== Proteome of laser-microdissected tumor cells far from cytotoxic T cells in human tonsil carcinoma (1 to 204 of 3484) ==

Tumor cells were identified by cytokeratin staining in a multiplexed immunofluorescence image of a formalin-fixed, paraffin-embedded tonsil squamous cell carcinoma. Cells lying 60 to 90 µm away from the nearest cytotoxic T cell were isolated by automated laser microdissection and pooled for dimethyl-labelled mass spectrometry against a bulk-tissue reference.

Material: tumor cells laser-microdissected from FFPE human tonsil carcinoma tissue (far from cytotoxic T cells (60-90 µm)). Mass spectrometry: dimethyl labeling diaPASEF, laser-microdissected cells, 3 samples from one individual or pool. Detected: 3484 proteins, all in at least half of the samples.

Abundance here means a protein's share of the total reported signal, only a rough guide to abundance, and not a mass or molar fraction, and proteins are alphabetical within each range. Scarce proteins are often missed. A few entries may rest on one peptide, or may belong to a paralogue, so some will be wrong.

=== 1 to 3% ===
TUBB4B (Tubulin beta-4B chain).

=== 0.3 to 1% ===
A1BG (Alpha-1B-glycoprotein); AGR2 (Anterior gradient protein 2 homolog); ANXA2 (Annexin A2); GSTP1 (Glutathione S-transferase P); H3C1/H3C15 (Histone H3.1); HNRNPD (Heterogeneous nuclear ribonucleoprotein D0); IGKV3D-11/IGKV3-11 (Immunoglobulin kappa variable 3D-11); IGLC2/IGLC3 (Immunoglobulin lambda constant 2); IGLV3-9/IGLV3-21 (Immunoglobulin lambda variable 3-9); KRT13 (Keratin, type I cytoskeletal 13); KRT19 (Keratin, type I cytoskeletal 19); KRT4 (Keratin, type II cytoskeletal 4); KRT5 (Keratin, type II cytoskeletal 5); KRT6A (Keratin, type II cytoskeletal 6A); KRT8 (Keratin, type II cytoskeletal 8); MAL2 (Protein MAL2); MYL12B/MYL12A (Myosin regulatory light chain 12B); NPM1 (Nucleophosmin).
PRDX1 (Peroxiredoxin-1); PRDX2 (Peroxiredoxin-2); SRSF3 (Serine/arginine-rich splicing factor 3); TUBA1A (Tubulin alpha-1A chain); TUBB (Tubulin beta chain).

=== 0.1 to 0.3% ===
ACTB/ACTG1 (Actin, cytoplasmic 1); ACTN4 (Alpha-actinin-4); ADH5 (Alcohol dehydrogenase class-3); AKR1C1 (Aldo-keto reductase family 1 member C1); ALB (Albumin); ALDH1A1 (Aldehyde dehydrogenase 1A1); ALDOA (Fructose-bisphosphate aldolase A); ANP32B (Acidic leucine-rich nuclear phosphoprotein 32 family member B); ANXA1 (Annexin A1); ATP5F1A (ATP synthase F(1) complex subunit alpha, mitochondrial); ATP5F1B (ATP synthase F(1) complex subunit beta, mitochondrial); ATP5F1C (ATP synthase F(1) complex subunit gamma, mitochondrial); BACE2 (Beta-secretase 2); CALM1/CALM2/CALM3 (Calmodulin-1); CAPN2 (Calpain-2 catalytic subunit); CAPNS1 (Calpain small subunit 1); CELSR2 (Cadherin EGF LAG seven-pass G-type receptor 2); CFL1 (Cofilin-1); CHMP4B (Charged multivesicular body protein 4b); CLTA (Clathrin light chain A); CS (Citrate synthase, mitochondrial); CSTB (Cystatin-B); CTBP1 (C-terminal-binding protein 1); CTNNA1 (Catenin alpha-1); CYB5R3 (NADH-cytochrome b5 reductase 3); DDOST (Dolichyl-diphosphooligosaccharide--protein glycosyltransferase 48 kDa subunit); DPYSL2 (Dihydropyrimidinase-related protein 2); DTD1 (D-aminoacyl-tRNA deacylase 1); DYNLL2 (Dynein light chain 2, cytoplasmic).
ENO1 (Alpha-enolase); ERMP1 (Endoplasmic reticulum metallopeptidase 1); ERO1A (ERO1-like protein alpha); ETHE1 (Persulfide dioxygenase ETHE1, mitochondrial); FABP5 (Fatty acid-binding protein 5); FUS (RNA-binding protein FUS); GANAB (Neutral alpha-glucosidase AB); GAPDH (Glyceraldehyde-3-phosphate dehydrogenase); GCLC (Glutamate--cysteine ligase catalytic subunit); GLO1 (Lactoylglutathione lyase); GSR (Glutathione reductase, mitochondrial); H1-3 (Histone H1.3); H2AX (Histone H2AX); H4C1 (Histone H4); HBA1 (Hemoglobin subunit alpha); HLA-A (HLA class I histocompatibility antigen, A alpha chain); HLA-DRB1 (HLA class II histocompatibility antigen, DRB1 beta chain); HNRNPK (Heterogeneous nuclear ribonucleoprotein K); HNRNPM (Heterogeneous nuclear ribonucleoprotein M); HSD17B10 (3-hydroxyacyl-CoA dehydrogenase type-2); HSP90AA1 (Heat shock protein HSP 90-alpha); HSP90AB1 (Heat shock protein HSP 90-beta); HSPA1A/HSPA1B (Heat shock 70 kDa protein 1A); HSPA2 (Heat shock-related 70 kDa protein 2); HSPA8 (Heat shock cognate 71 kDa protein); HSPB1 (Heat shock protein beta-1); IGHA1 (Immunoglobulin heavy constant alpha 1); IGHG1 (Immunoglobulin heavy constant gamma 1); IGHM (Immunoglobulin heavy constant mu).
IGHV3-15 (Immunoglobulin heavy variable 3-15); IGHV6-1 (Immunoglobulin heavy variable 6-1); IGKC (Immunoglobulin kappa constant); IGKV2D-29/IGKV2D-26/IGKV2-29 (Immunoglobulin kappa variable 2D-29); ITGB4 (Integrin beta-4); JUP (Junction plakoglobin); KBTBD3 (Kelch repeat and BTB domain-containing protein 3); KRT17 (Keratin, type I cytoskeletal 17); KRT18 (Keratin, type I cytoskeletal 18); LDHA (L-lactate dehydrogenase A chain); LMNA (Prelamin-A/C); LYZ (Lysozyme C); MARCKS (Myristoylated alanine-rich C-kinase substrate); MCM7 (DNA replication licensing factor MCM7); NCL (Nucleolin); NDRG1 (Protein NDRG1); NME1 (Nucleoside diphosphate kinase A); NME2P1/NME2 (Putative nucleoside diphosphate kinase); PABPN1 (Polyadenylate-binding protein 2); PCBP2 (Poly(rC)-binding protein 2); PCNA (Proliferating cell nuclear antigen); PGD (6-phosphogluconate dehydrogenase, decarboxylating); PGK1 (Phosphoglycerate kinase 1); PHB1 (Prohibitin 1); PHGDH (D-3-phosphoglycerate dehydrogenase); PKM (Pyruvate kinase PKM); PPA1 (Inorganic pyrophosphatase); PPIA (Peptidyl-prolyl cis-trans isomerase A); PRDX3 (Thioredoxin-dependent peroxide reductase, mitochondrial).
PSMD10 (26S proteasome non-ATPase regulatory subunit 10); PSME1 (Proteasome activator complex subunit 1); PTGES3 (Prostaglandin E synthase 3); REEP5 (Receptor expression-enhancing protein 5); RNH1 (Ribonuclease inhibitor); RPL11 (Large ribosomal subunit protein uL5); RPL23A (Large ribosomal subunit protein uL23); RPL24 (Large ribosomal subunit protein eL24); RPL27 (Large ribosomal subunit protein eL27); RPL29 (Large ribosomal subunit protein eL29); RPL9 (Large ribosomal subunit protein uL6); RPLP0 (Large ribosomal subunit protein uL10); RPLP2 (Large ribosomal subunit protein P2); RPS26 (Small ribosomal subunit protein eS26); RPS27A (Ubiquitin-ribosomal protein eS31 fusion protein); RPS6 (Small ribosomal subunit protein eS6); S100A10 (Protein S100-A10); S100A14 (Protein S100-A14); SDHA (Succinate dehydrogenase [ubiquinone] flavoprotein subunit, mitochondrial); SERPINB6 (Serpin B6); SET (Protein SET); SFN (14-3-3 protein sigma); SLC2A1 (Solute carrier family 2, facilitated glucose transporter member 1); SMU1 (WD40 repeat-containing protein SMU1); SPR (Sepiapterin reductase); ST13 (Hsc70-interacting protein); SUMO1P1/SUMO1 (Small ubiquitin-related modifier 5); SYNCRIP (Heterogeneous nuclear ribonucleoprotein Q); SYPL1 (Synaptophysin-like protein 1).
TAGLN2 (Transgelin-2); TBCA (Tubulin-specific chaperone A); TMED10 (Transmembrane emp24 domain-containing protein 10); TMED9 (Transmembrane emp24 domain-containing protein 9); TMEM109 (Voltage-gated monoatomic cation channel TMEM109); TMSB4X (Thymosin beta-4); U2AF2 (Splicing factor U2AF 65 kDa subunit); UBE2V2 (Ubiquitin-conjugating enzyme E2 variant 2); UQCRB (Cytochrome b-c1 complex subunit 7); YBX1 (Y-box-binding protein 1); YWHAB (14-3-3 protein beta/alpha); YWHAE (14-3-3 protein epsilon); YWHAZ (14-3-3 protein zeta/delta).

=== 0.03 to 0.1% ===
ARF5 (ADP-ribosylation factor 5); ATP5ME (ATP synthase F(0) complex subunit e, mitochondrial); BRIX1 (Ribosome biogenesis protein BRX1 homolog); C1QBP (Complement component 1 Q subcomponent-binding protein, mitochondrial); CBR1 (Carbonyl reductase [NADPH] 1); COPG1 (Coatomer subunit gamma-1); COPS7A (COP9 signalosome complex subunit 7a); COX5B (Cytochrome c oxidase subunit 5B, mitochondrial); CYP2S1 (Cytochrome P450 2S1); DDX17 (Probable ATP-dependent RNA helicase DDX17); DDX39B (Spliceosome RNA helicase DDX39B); DNAJC9 (DnaJ homolog subfamily C member 9); GPI (Glucose-6-phosphate isomerase).
H2BC12 (Histone H2B type 1-K); HBB (Hemoglobin subunit beta); HLA-C (HLA class I histocompatibility antigen, C alpha chain); HNRNPA1 (Heterogeneous nuclear ribonucleoprotein A1); HNRNPR (Heterogeneous nuclear ribonucleoprotein R); HP1BP3 (Heterochromatin protein 1-binding protein 3); HSP90B1 (Endoplasmin); HSPD1 (60 kDa heat shock protein, mitochondrial); IGHV5-51 (Immunoglobulin heavy variable 5-51); IGLV1-47 (Immunoglobulin lambda variable 1-47); MDH2 (Malate dehydrogenase, mitochondrial); MTAP (S-methyl-5'-thioadenosine phosphorylase); MTCH2 (Mitochondrial carrier homolog 2).
PARP1 (Poly [ADP-ribose] polymerase 1); PDIA6 (Protein disulfide-isomerase A6); PDLIM1 (PDZ and LIM domain protein 1); PFN1 (Profilin-1); PPP2CB/PPP2CA (Serine/threonine-protein phosphatase 2A catalytic subunit beta isoform); PSMD14 (26S proteasome non-ATPase regulatory subunit 14); RAN (GTP-binding nuclear protein Ran); RANBP1 (Ran-specific GTPase-activating protein); RBM8A (RNA-binding protein 8A); RPL22 (Large ribosomal subunit protein eL22); S100P (Protein S100-P); SHMT2 (Serine hydroxymethyltransferase, mitochondrial); SNRPA (U1 small nuclear ribonucleoprotein A).
SNRPE (Small nuclear ribonucleoprotein E); SNRPF (Small nuclear ribonucleoprotein F); SNRPGP15/SNRPG (Putative small nuclear ribonucleoprotein G-like protein 15); STMN1 (Stathmin); TALDO1 (Transaldolase); THYN1 (Thymocyte nuclear protein 1); TKT (Transketolase); TOMM7 (Mitochondrial import receptor subunit TOM7 homolog); TXN (Thioredoxin); UBAP2L (Ubiquitin-associated protein 2-like); VDAC2 (Non-selective voltage-gated ion channel VDAC2); XRCC5 (X-ray repair cross-complementing protein 5).

Squamous epithelial keratins (KRT5, KRT6A, KRT13, KRT4, KRT17) rank high along with simple-epithelium keratins 8 and 19, fitting a squamous carcinoma of mucosal origin. Glutathione S-transferase P, annexins A1 and A2, and proliferation markers PCNA and MCM7 are also prominent. Immunoglobulin chains and hemoglobin are probably carried over from neighbouring plasma cells and blood in the tissue rather than made by the tumor cells. The three replicates are technical repeats from one patient's tissue.